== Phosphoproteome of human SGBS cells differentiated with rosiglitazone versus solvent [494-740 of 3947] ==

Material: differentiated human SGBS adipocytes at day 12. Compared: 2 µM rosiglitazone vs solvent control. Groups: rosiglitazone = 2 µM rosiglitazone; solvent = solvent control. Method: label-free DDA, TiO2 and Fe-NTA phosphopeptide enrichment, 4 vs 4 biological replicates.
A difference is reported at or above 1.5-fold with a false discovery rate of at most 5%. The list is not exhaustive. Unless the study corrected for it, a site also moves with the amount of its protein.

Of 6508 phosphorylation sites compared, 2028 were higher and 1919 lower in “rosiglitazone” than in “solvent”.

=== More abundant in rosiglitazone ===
PPP1R1A T35 (Protein phosphatase 1 regulatory subunit 1A) [Q13522]: 16-fold, 4/4 agree, q=2e-05; GIGYF2 S30 (GRB10-interacting GYF protein 2) [Q6Y7W6]: 16-fold, 4/4 agree, q=0.007; HACD3 S114 (Very-long-chain (3R)-3-hydroxyacyl-CoA dehydratase 3) [Q9P035]: 16-fold, 4/4 agree, q=8e-07; SRRM2 S1179 (Serine/arginine repetitive matrix protein 2) [Q9UQ35]: 16-fold, 4/4 agree, q=2e-06; TJP2 S1067 (Tight junction protein 2) [Q9UDY2]: 15-fold, 4/4 agree, q=1e-06; BCKDHA T338 (2-oxoisovalerate dehydrogenase subunit alpha, mitochondrial) [P12694]: 15-fold, 4/4 agree, q=7e-08; EHBP1 S436 (EH domain-binding protein 1) [Q8NDI1]: 15-fold, 4/4 agree, q=0.002; MAPT S713 (Microtubule-associated protein tau) [P10636]: 15-fold, 4/4 agree, q=3e-07; SRCIN1 S45 (SRC kinase signaling inhibitor 1) [Q9C0H9]: 15-fold, 4/4 agree, q=2e-05; FBXO4 S12 (F-box only protein 4) [Q9UKT5]: 15-fold, 4/4 agree, q=0.01; PLEKHO2 S390 (Pleckstrin homology domain-containing family O member 2) [Q8TD55]: 15-fold, 4/4 agree, q=0.02; CAVIN2 S364 (Caveolae-associated protein 2) [O95810]: 15-fold, 4/4 agree, q=2e-07; LIPE S951 (Hormone-sensitive lipase) [Q05469]: 15-fold, 4/4 agree, q=1e-06; PRRT4 S731 (Proline-rich transmembrane protein 4) [C9JH25]: 15-fold, 4/4 agree, q=4e-05; CAVIN2 S203 (Caveolae-associated protein 2) [O95810]: 15-fold, 4/4 agree, q=1e-07; RTN4 S182 (Reticulon-4) [Q9NQC3]: 15-fold, 4/4 agree, q=3e-07; GPATCH4 T38 (G patch domain-containing protein 4) [Q5T3I0]: 15-fold, 4/4 agree, q=1e-06; USP16 S552 (Ubiquitin carboxyl-terminal hydrolase 16) [Q9Y5T5]: 15-fold, 4/4 agree, q=0.003; PLIN4 S252 and/or T912 (Perilipin-4) [Q96Q06]: 15-fold, 4/4 agree, q=2e-05; IRS2 S560 (Insulin receptor substrate 2) [Q9Y4H2]: 15-fold, 4/4 agree, q=1e-07; CUL4A S10 (Cullin-4A) [Q13619]: 15-fold, 4/4 agree, q=3e-06; SRRM2 T1177 (Serine/arginine repetitive matrix protein 2) [Q9UQ35]: 15-fold, 4/4 agree, q=1e-07; FASN S1584 (Fatty acid synthase) [P49327]: 15-fold, 4/4 agree, q=3e-06; EHBP1 S428 (EH domain-binding protein 1) [Q8NDI1]: 15-fold, 4/4 agree, q=0.001; PABIR1 S147 (PPP2R1A-PPP2R2A-interacting phosphatase regulator 1) [Q96E09]: 15-fold, 4/4 agree, q=0.005.
BCKDHA S337 (2-oxoisovalerate dehydrogenase subunit alpha, mitochondrial) [P12694]: 14-fold, 4/4 agree, q=1e-07; CAVIN2 S204 (Caveolae-associated protein 2) [O95810]: 14-fold, 4/4 agree, q=1e-07; DPYSL3 T509 (Dihydropyrimidinase-related protein 3) [Q14195]: 14-fold, 4/4 agree, q=3e-06; EHBP1 S426 (EH domain-binding protein 1) [Q8NDI1]: 14-fold, 4/4 agree, q=0.002; FASN S2236 (Fatty acid synthase) [P49327]: 14-fold, 4/4 agree, q=6e-05; LPIN1 S106 (Phosphatidate phosphatase LPIN1) [Q14693]: 14-fold, 4/4 agree, q=1e-05; CAVIN2 S24 (Caveolae-associated protein 2) [O95810]: 14-fold, 4/4 agree, q=7e-08; FASN S974 (Fatty acid synthase) [P49327]: 14-fold, 4/4 agree, q=1e-07; LIPE S950 (Hormone-sensitive lipase) [Q05469]: 14-fold, 4/4 agree, q=5e-06; PABIR1 S143 (PPP2R1A-PPP2R2A-interacting phosphatase regulator 1) [Q96E09]: 14-fold, 4/4 agree, q=0.005; LIPE S961 (Hormone-sensitive lipase) [Q05469]: 14-fold, 4/4 agree, q=5e-06; PHLDB2 S513 (Pleckstrin homology-like domain family B member 2) [Q86SQ0]: 14-fold, 4/4 agree, q=0.0008; SLC4A4 S65 and/or S68 (Electrogenic sodium bicarbonate cotransporter 1) [Q9Y6R1]: 14-fold, 4/4 agree, q=2e-05; PABIR1 S37 (PPP2R1A-PPP2R2A-interacting phosphatase regulator 1) [Q96E09]: 13-fold, 4/4 agree, q=0.004; EIF4EBP2 T46 (Eukaryotic translation initiation factor 4E-binding protein 2) [Q13542]: 13-fold, 4/4 agree, q=0.0001; AHNAK S511 (Neuroblast differentiation-associated protein AHNAK) [Q09666]: 13-fold, 4/4 agree, q=0.008; LMNA S428 (Prelamin-A/C) [P02545]: 13-fold, 4/4 agree, q=0.0008; Q6ZSR9 S93 (Uncharacterized protein FLJ45252): 13-fold, 3/3 agree, q=0.03; MPHOSPH8 S85 (M-phase phosphoprotein 8) [Q99549]: 13-fold, 4/4 agree, q=0.01; GYS1 S710 (Glycogen [starch] synthase, muscle) [P13807]: 13-fold, 4/4 agree, q=8e-05; ACACA S1273 (Acetyl-CoA carboxylase 1) [Q13085]: 13-fold, 4/4 agree, q=1e-07; ACACB S37 (Acetyl-CoA carboxylase 2) [O00763]: 13-fold, 4/4 agree, q=1e-07; INPPL1 S132 (Phosphatidylinositol 3,4,5-trisphosphate 5-phosphatase 2) [O15357]: 13-fold, 4/4 agree, q=0.008; DOCK7 S182 (Dedicator of cytokinesis protein 7) [Q96N67]: 13-fold, 4/4 agree, q=1e-05; PABIR1 T149 (PPP2R1A-PPP2R2A-interacting phosphatase regulator 1) [Q96E09]: 13-fold, 4/4 agree, q=0.004.
SIK2 S534 (Serine/threonine-protein kinase SIK2) [Q9H0K1]: 13-fold, 4/4 agree, q=6e-05; LIPE T955 (Hormone-sensitive lipase) [Q05469]: 13-fold, 4/4 agree, q=4e-06; IRF3 S175 (Interferon regulatory factor 3) [Q14653]: 12-fold, 4/4 agree, q=0.005; ACSS2 S36 (Acetyl-coenzyme A synthetase, cytoplasmic) [Q9NR19]: 12-fold, 4/4 agree, q=1e-07; ACSS2 S30 (Acetyl-coenzyme A synthetase, cytoplasmic) [Q9NR19]: 12-fold, 4/4 agree, q=1e-07; BORCS6 T196 (BLOC-1-related complex subunit 6) [Q96GS4]: 12-fold, 4/4 agree, q=0.0002; CAAP1 S312 (Caspase activity and apoptosis inhibitor 1) [Q9H8G2]: 12-fold, 3/3 agree, q=0.04; GAS2L1 S490 (GAS2-like protein 1) [Q99501]: 12-fold, 4/4 agree, q=0.0003; NUP214 S1023 (Nuclear pore complex protein Nup214) [P35658]: 12-fold, 4/4 agree, q=0.04; MTSS2 S579 (Protein MTSS 2) [Q765P7]: 12-fold, 4/4 agree, q=0.0009; SON S1948 (Protein SON) [P18583]: 12-fold, 4/4 agree, q=3e-07; NUFIP2 S572 (FMR1-interacting protein NUFIP2) [Q7Z417]: 12-fold, 4/4 agree, q=0.02.

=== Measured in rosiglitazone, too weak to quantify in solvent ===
PCK1 S19 (Phosphoenolpyruvate carboxykinase, cytosolic [GTP]) [P35558]: 4/4 replicates; TBC1D4 S591 (TBC1 domain family member 4) [O60343]: 4/4 replicates; CAMK2G S419 (Calcium/calmodulin-dependent protein kinase type II subunit gamma) [Q13555]: 4/4 replicates; ACLY S1100 (ATP-citrate synthase) [P53396]: 4/4 replicates; SAMD1 T107 (Sterile alpha motif domain-containing protein 1) [Q6SPF0]: 4/4 replicates; ARID3A S77 and/or S81 and/or S88 (AT-rich interactive domain-containing protein 3A) [Q99856]: 4/4 replicates; AHNAK2 S842 (Protein AHNAK2) [Q8IVF2]: 4/4 replicates; AP1S1 S147 (AP-1 complex subunit sigma-1A) [P61966]: 4/4 replicates; CPEB4 S99 (Cytoplasmic polyadenylation element-binding protein 4) [Q17RY0]: 4/4 replicates; TRA2A S84 and/or S86 and/or T88 (Transformer-2 protein homolog alpha) [Q13595]: 4/4 replicates; FAM83H S1003 (Protein FAM83H) [Q6ZRV2]: 4/4 replicates; FOXO1 S290 (Forkhead box protein O1) [Q12778]: 4/4 replicates; PLIN4 S404 (Perilipin-4) [Q96Q06]: 4/4 replicates.
DENND5B S1076 (DENN domain-containing protein 5B) [Q6ZUT9]: 4/4 replicates; NUMA1 S1969 (Nuclear mitotic apparatus protein 1) [Q14980]: 4/4 replicates; BABAM1 S49 (BRISC and BRCA1-A complex member 1) [Q9NWV8]: 4/4 replicates; BCAS3 S886 (BCAS3 microtubule associated cell migration factor) [Q9H6U6]: 4/4 replicates; ANK2 S3765 (Ankyrin-2) [Q01484]: 4/4 replicates; MAP4 S928 (Microtubule-associated protein 4) [P27816]: 4/4 replicates; RPRD2 S374 (Regulation of nuclear pre-mRNA domain-containing protein 2) [Q5VT52]: 4/4 replicates; SPTBN1 T2187 (Spectrin beta chain, non-erythrocytic 1) [Q01082]: 4/4 replicates; ALDH1L1 S354 (Cytosolic 10-formyltetrahydrofolate dehydrogenase) [O75891]: 4/4 replicates; TJP2 T925 (Tight junction protein 2) [Q9UDY2]: 4/4 replicates; LNPK S384 (Endoplasmic reticulum junction formation protein lunapark) [Q9C0E8]: 4/4 replicates; FBXW5 S284 (F-box/WD repeat-containing protein 5) [Q969U6]: 4/4 replicates; ZC3H18 S46 (Zinc finger CCCH domain-containing protein 18) [Q86VM9]: 4/4 replicates.
PALMD S515 (Palmdelphin) [Q9NP74]: 4/4 replicates; ARFGEF2 S614 (Brefeldin A-inhibited guanine nucleotide-exchange protein 2) [Q9Y6D5]: 4/4 replicates; GAREM1 S759 (GRB2-associated and regulator of MAPK protein 1) [Q9H706]: 4/4 replicates; NUP98 S612 (Nuclear pore complex protein Nup98-Nup96) [P52948]: 4/4 replicates; ACACB S1350 (Acetyl-CoA carboxylase 2) [O00763]: 4/4 replicates; LUC7L2 S18 (Putative RNA-binding protein Luc7-like 2) [Q9Y383]: 4/4 replicates; STON1 S79 (Stonin-1) [Q9Y6Q2]: 4/4 replicates; SORBS1 S944 (Sorbin and SH3 domain-containing protein 1) [Q9BX66]: 4/4 replicates; ANK2 T838 (Ankyrin-2) [Q01484]: 4/4 replicates; STOML2 T327 (Stomatin-like protein 2, mitochondrial) [Q9UJZ1]: 4/4 replicates; RBM10 S723 (RNA-binding protein 10) [P98175]: 4/4 replicates; RBM10 S718 (RNA-binding protein 10) [P98175]: 4/4 replicates; AHNAK S2397 (Neuroblast differentiation-associated protein AHNAK) [Q09666]: 4/4 replicates.
HELZ T1736 (Probable helicase with zinc finger domain) [P42694]: 4/4 replicates; MPDZ S1593 (Multiple PDZ domain protein) [O75970]: 4/4 replicates; USP10 S365 (Ubiquitin carboxyl-terminal hydrolase 10) [Q14694]: 4/4 replicates; UBE4B S124 (Ubiquitin conjugation factor E4 B) [O95155]: 4/4 replicates; SYNPO S754 (Synaptopodin) [Q8N3V7]: 4/4 replicates; SPTAN1 S1190 (Spectrin alpha chain, non-erythrocytic 1) [Q13813]: 4/4 replicates; C1QBP S201 (Complement component 1 Q subcomponent-binding protein, mitochondrial) [Q07021]: 4/4 replicates; ARHGEF6 S640 (Rho guanine nucleotide exchange factor 6) [Q15052]: 4/4 replicates; AKAP8 S339 (A-kinase anchor protein 8) [O43823]: 4/4 replicates; EIF4B S597 (Eukaryotic translation initiation factor 4B) [P23588]: 4/4 replicates; KRT7 T289 (Keratin, type II cytoskeletal 7) [P08729]: 4/4 replicates; GYG2 S399 (Glycogenin-2) [O15488]: 4/4 replicates; GIGYF2 S236 (GRB10-interacting GYF protein 2) [Q6Y7W6]: 4/4 replicates.
EIF4E2 S13 (Eukaryotic translation initiation factor 4E type 2) [O60573]: 4/4 replicates; HPS5 S534 (BLOC-2 complex member HPS5) [Q9UPZ3]: 4/4 replicates; MINK1 S993 (Misshapen-like kinase 1) [Q8N4C8]: 4/4 replicates; PHLDB1 S470 (Pleckstrin homology-like domain family B member 1) [Q86UU1]: 4/4 replicates; AKR1C2 T289 (Aldo-keto reductase family 1 member C2) [P52895]: 4/4 replicates; TNS3 S1149 (Tensin-3) [Q68CZ2]: 4/4 replicates; METTL3 S43 (N(6)-adenosine-methyltransferase catalytic subunit METTL3) [Q86U44]: 4/4 replicates; WNK1 S1261 (Serine/threonine-protein kinase WNK1) [Q9H4A3]: 4/4 replicates; SH2D3C S440 (SH2 domain-containing protein 3C) [Q8N5H7]: 4/4 replicates.

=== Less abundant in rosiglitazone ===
JCAD S1304 (Junctional cadherin 5-associated protein) [Q9P266]: 7.6-fold, 2/2 agree, q=3e-05; NEK9 S827 (Serine/threonine-protein kinase Nek9) [Q8TD19]: 7.5-fold, 2/2 agree, q=0.001; XPC S883 and/or S884 (DNA repair protein complementing XP-C cells) [Q01831]: 7.5-fold, 2/2 agree, q=0.0004; JCAD S1307 (Junctional cadherin 5-associated protein) [Q9P266]: 7.5-fold, 2/2 agree, q=3e-05; MAP1B S541 (Microtubule-associated protein 1B) [P46821]: 7.5-fold, 4/4 agree, q=1e-06; NDRG1 T366 (Protein NDRG1) [Q92597]: 7.5-fold, 4/4 agree, q=1e-06; NRBP1 T28 (Nuclear receptor-binding protein) [Q9UHY1]: 7.5-fold, 4/4 agree, q=0.0003; PACS1 S379 (Phosphofurin acidic cluster sorting protein 1) [Q6VY07]: 7.4-fold, 4/4 agree, q=0.004; ARVCF T838 and/or T845 (Splicing regulator ARVCF) [O00192]: 7.4-fold, 4/4 agree, q=1e-05; SCRIB S1348 (Protein scribble homolog) [Q14160]: 7.3-fold, 4/4 agree, q=0.0002; TMPO T160 (Lamina-associated polypeptide 2, isoforms beta/gamma) [P42167]: 7.3-fold, 4/4 agree, q=1e-06; TGFB1I1 T199 (Transforming growth factor beta-1-induced transcript 1 protein) [O43294]: 7.3-fold, 4/4 agree, q=1e-05; AHNAK S5745 (Neuroblast differentiation-associated protein AHNAK) [Q09666]: 7.3-fold, 4/4 agree, q=6e-06; COL16A1 S260 (Collagen alpha-1(XVI) chain) [Q07092]: 7.2-fold, 4/4 agree, q=1e-06; MTCL1 S263 (Microtubule cross-linking factor 1) [Q9Y4B5]: 7.2-fold, 3/3 agree, q=0.001; TGFB1I1 S194 (Transforming growth factor beta-1-induced transcript 1 protein) [O43294]: 7.1-fold, 4/4 agree, q=3e-05; DSP S165 and/or S166 (Desmoplakin) [P15924]: 7.1-fold, 4/4 agree, q=7e-06; AHNAK S5746 (Neuroblast differentiation-associated protein AHNAK) [Q09666]: 7.1-fold, 4/4 agree, q=7e-06; PPP1R12A S509 (Protein phosphatase 1 regulatory subunit 12A) [O14974]: 7.1-fold, 2/2 agree, q=1e-05; FMN2 S482 (Formin-2) [Q9NZ56]: 7.1-fold, 4/4 agree, q=1e-06; WDR44 S96 (WD repeat-containing protein 44) [Q5JSH3]: 7.1-fold, 4/4 agree, q=5e-07; TGFB1I1 S140 (Transforming growth factor beta-1-induced transcript 1 protein) [O43294]: 7-fold, 4/4 agree, q=0.0002; JCAD S400 (Junctional cadherin 5-associated protein) [Q9P266]: 7-fold, 3/3 agree, q=6e-05; PLEC S149 (Plectin) [Q15149]: 7-fold, 2/2 agree, q=6e-05; DIDO1 T1733 (Death-inducer obliterator 1) [Q9BTC0]: 7-fold, 4/4 agree, q=0.0003; WAC S64 (WW domain-containing adapter protein with coiled-coil) [Q9BTA9]: 7-fold, 4/4 agree, q=2e-06.
EFR3A S694 (Protein EFR3 homolog A) [Q14156]: 6.9-fold, 3/3 agree, q=0.03; SCARF2 S687 (Scavenger receptor class F member 2) [Q96GP6]: 6.9-fold, 4/4 agree, q=1e-06; PXN S302 (Paxillin) [P49023]: 6.9-fold, 4/4 agree, q=4e-07; AHNAK S5735 (Neuroblast differentiation-associated protein AHNAK) [Q09666]: 6.9-fold, 4/4 agree, q=9e-08; DAAM2 S656 and/or T657 (Disheveled-associated activator of morphogenesis 2) [Q86T65]: 6.8-fold, 4/4 agree, q=1e-06; UTP14A S29 and/or S31 (U3 small nucleolar RNA-associated protein 14 homolog A) [Q9BVJ6]: 6.8-fold, 2/2 agree, q=0.0006; SLC9A1 S697 (Sodium/hydrogen exchanger 1) [P19634]: 6.8-fold, 2/2 agree, q=0.01; CALD1 T546 (Caldesmon) [Q05682]: 6.8-fold, 4/4 agree, q=3e-07; RRAGB S4 (Ras-related GTP-binding protein B) [Q5VZM2]: 6.8-fold, 2/2 agree, q=0.01; OSBPL10 S505 (Oxysterol-binding protein-related protein 10) [Q9BXB5]: 6.8-fold, 3/3 agree, q=5e-06; IRAG1 S386 (Inositol 1,4,5-triphosphate receptor associated 1) [Q9Y6F6]: 6.8-fold, 3/3 agree, q=0.0001; ABLIM1 S706 (Actin-binding LIM protein 1) [O14639]: 6.8-fold, 4/4 agree, q=1e-05; MAP1B S91 (Microtubule-associated protein 1B) [P46821]: 6.8-fold, 4/4 agree, q=4e-06; FLNA S2370 (Filamin-A) [P21333]: 6.7-fold, 3/3 agree, q=9e-07; MAP4 S822 (Microtubule-associated protein 4) [P27816]: 6.7-fold, 2/2 agree, q=0.0002; NES S1016 (Nestin) [P48681]: 6.7-fold, 2/2 agree, q=0.0007; AHNAK S5737 (Neuroblast differentiation-associated protein AHNAK) [Q09666]: 6.7-fold, 4/4 agree, q=1e-07; SRPK1 S309 (SRSF protein kinase 1) [Q96SB4]: 6.7-fold, 3/3 agree, q=0.003; EVA1A S114 (Protein eva-1 homolog A) [Q9H8M9]: 6.6-fold, 4/4 agree, q=3e-06; NDRG1 S326 (Protein NDRG1) [Q92597]: 6.6-fold, 4/4 agree, q=7e-06; PRKAA1 S486 (5'-AMP-activated protein kinase catalytic subunit alpha-1) [Q13131]: 6.6-fold, 3/3 agree, q=0.006; ZEB1 S322 (Zinc finger E-box-binding homeobox 1) [P37275]: 6.6-fold, 4/4 agree, q=0.0004; DEPTOR S280 (DEP domain-containing mTOR-interacting protein) [Q8TB45]: 6.6-fold, 3/3 agree, q=0.002; OSBPL8 S65 (Oxysterol-binding protein-related protein 8) [Q9BZF1]: 6.6-fold, 3/3 agree, q=0.0002; NOP56 S570 (Nucleolar protein 56) [O00567]: 6.6-fold, 3/3 agree, q=6e-05; PALM T145 (Paralemmin-1) [O75781]: 6.5-fold, 4/4 agree, q=4e-06.
PPL S887 (Periplakin) [O60437]: 6.5-fold, 4/4 agree, q=2e-06; C1orf198 S175 (Uncharacterized protein C1orf198) [Q9H425]: 6.5-fold, 4/4 agree, q=0.0003; MVP S864 (Major vault protein) [Q14764]: 6.4-fold, 4/4 agree, q=0.002; HSPG2 S105 (Basement membrane-specific heparan sulfate proteoglycan core protein) [P98160]: 6.4-fold, 4/4 agree, q=7e-05; MAP1B S1782 (Microtubule-associated protein 1B) [P46821]: 6.4-fold, 4/4 agree, q=4e-07; HIC1 S313 (Hypermethylated in cancer 1 protein) [Q14526]: 6.4-fold, 4/4 agree, q=8e-06; GFPT2 S244 (Glutamine--fructose-6-phosphate aminotransferase [isomerizing] 2) [O94808]: 6.3-fold, 4/4 agree, q=3e-06; MAP1B S1252 (Microtubule-associated protein 1B) [P46821]: 6.3-fold, 4/4 agree, q=3e-06; NCOR2 S1018 (Nuclear receptor corepressor 2) [Q9Y618]: 6.3-fold, 4/4 agree, q=0.02; SLC38A10 S685 (Solute carrier family 38 member 10) [Q9HBR0]: 6.3-fold, 4/4 agree, q=1e-05.

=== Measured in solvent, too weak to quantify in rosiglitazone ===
ZFHX3 S3432 (Zinc finger homeobox protein 3) [Q15911]: 4/4 replicates; PLEC T4363 and/or S4365 and/or T4367 (Plectin) [Q15149]: 4/4 replicates; JCAD S1002 (Junctional cadherin 5-associated protein) [Q9P266]: 4/4 replicates; DOCK5 S1805 (Dedicator of cytokinesis protein 5) [Q9H7D0]: 4/4 replicates; EEF1D S60 (Elongation factor 1-delta) [P29692]: 4/4 replicates; DOCK5 S1742 (Dedicator of cytokinesis protein 5) [Q9H7D0]: 4/4 replicates; PCM1 S93 (Pericentriolar material 1 protein) [Q15154]: 4/4 replicates; JCAD S542 and/or S543 (Junctional cadherin 5-associated protein) [Q9P266]: 4/4 replicates; FLNA S2576 (Filamin-A) [P21333]: 4/4 replicates; EIF2S2 T31 (Eukaryotic translation initiation factor 2 subunit 2) [P20042]: 4/4 replicates; PEAK1 T759 (Inactive tyrosine-protein kinase PEAK1) [Q9H792]: 4/4 replicates; TWIST2 S57 (Twist-related protein 2) [Q8WVJ9]: 4/4 replicates; KMT2A S2098 (Histone-lysine N-methyltransferase 2A) [Q03164]: 4/4 replicates; AMPD2 T228 (AMP deaminase 2) [Q01433]: 4/4 replicates; SRSF2 T22 (Serine/arginine-rich splicing factor 2) [Q01130]: 4/4 replicates; RASAL2 S758 (Ras GTPase-activating protein nGAP) [Q9UJF2]: 4/4 replicates; PARD3B T695 (Partitioning defective 3 homolog B) [Q8TEW8]: 4/4 replicates; TXNL1 S113 (Thioredoxin-like protein 1) [O43396]: 4/4 replicates; SLC44A1 S644 (Choline transporter-like protein 1) [Q8WWI5]: 4/4 replicates; MIER1 S166 (Mesoderm induction early response protein 1) [Q8N108]: 4/4 replicates; FN1 T278 (Fibronectin) [P02751]: 4/4 replicates; TENM3 T24 (Teneurin-3) [Q9P273]: 4/4 replicates; AHNAK2 S497 (Protein AHNAK2) [Q8IVF2]: 4/4 replicates; PEAR1 S983 (Platelet endothelial aggregation receptor 1) [Q5VY43]: 4/4 replicates; GPATCH8 S1009 (G patch domain-containing protein 8) [Q9UKJ3]: 4/4 replicates; DLGAP4 S620 (Disks large-associated protein 4) [Q9Y2H0]: 4/4 replicates.
MACF1 S178 (Microtubule-actin cross-linking factor 1, isoforms 6/7) [O94854]: 4/4 replicates; CDK14 S95 (Cyclin-dependent kinase 14) [O94921]: 4/4 replicates; PRRT3 S815 (Proline-rich transmembrane protein 3) [Q5FWE3]: 4/4 replicates; RALGAPA1 S773 (Ral GTPase-activating protein subunit alpha-1) [Q6GYQ0]: 4/4 replicates; ERCC6 S1348 (DNA excision repair protein ERCC-6) [Q03468]: 4/4 replicates; PSIP1 S129 (PC4 and SFRS1-interacting protein) [O75475]: 4/4 replicates; TMEM131 S1871 (Transmembrane protein 131) [Q92545]: 4/4 replicates; CLMP T359 (CXADR-like membrane protein) [Q9H6B4]: 4/4 replicates; SRRM2 S950 (Serine/arginine repetitive matrix protein 2) [Q9UQ35]: 4/4 replicates; WDR44 S471 and/or S472 (WD repeat-containing protein 44) [Q5JSH3]: 4/4 replicates; SEC61A1 S408 (Protein transport protein Sec61 subunit alpha isoform 1) [P61619]: 4/4 replicates; APBB2 S409 (Amyloid beta precursor protein binding family B member 2) [Q92870]: 4/4 replicates; TRIM28 S601 (Transcription intermediary factor 1-beta) [Q13263]: 4/4 replicates; PTPN14 S593 (Tyrosine-protein phosphatase non-receptor type 14) [Q15678]: 4/4 replicates; SCRIB S1547 (Protein scribble homolog) [Q14160]: 4/4 replicates; DDX42 S104 (ATP-dependent RNA helicase DDX42) [Q86XP3]: 4/4 replicates; DEPTOR S282 (DEP domain-containing mTOR-interacting protein) [Q8TB45]: 4/4 replicates; PTK7 S784 (Inactive tyrosine-protein kinase 7) [Q13308]: 4/4 replicates; PDLIM2 S142 and/or S143 (PDZ and LIM domain protein 2) [Q96JY6]: 4/4 replicates; MIER1 T158 and/or S160 (Mesoderm induction early response protein 1) [Q8N108]: 4/4 replicates; ARFGAP1 S304 (ADP-ribosylation factor GTPase-activating protein 1) [Q8N6T3]: 4/4 replicates; EIF3A S882 (Eukaryotic translation initiation factor 3 subunit A) [Q14152]: 4/4 replicates; LSM14A S178 (Protein LSM14 homolog A) [Q8ND56]: 4/4 replicates; PXN S260 (Paxillin) [P49023]: 4/4 replicates; SRRM2 T1531 (Serine/arginine repetitive matrix protein 2) [Q9UQ35]: 4/4 replicates; LMO7 S1197 (LIM domain only protein 7) [Q8WWI1]: 4/4 replicates.
PHF14 S208 (PHD finger protein 14) [O94880]: 4/4 replicates; PXN S243 (Paxillin) [P49023]: 4/4 replicates; TPR T2146 (Nucleoprotein TPR) [P12270]: 4/4 replicates; LIMCH1 S297 (LIM and calponin homology domains-containing protein 1) [Q9UPQ0]: 4/4 replicates; DAB2 S456 (Disabled homolog 2) [P98082]: 4/4 replicates; RILPL1 S346 (RILP-like protein 1) [Q5EBL4]: 4/4 replicates; SIPA1L1 S1149 (Signal-induced proliferation-associated 1-like protein 1) [O43166]: 4/4 replicates; TSC22D3 S122 (TSC22 domain family protein 3) [Q99576]: 4/4 replicates; PXN S219 (Paxillin) [P49023]: 4/4 replicates; DLC1 S526 (Rho GTPase-activating protein 7) [Q96QB1]: 4/4 replicates.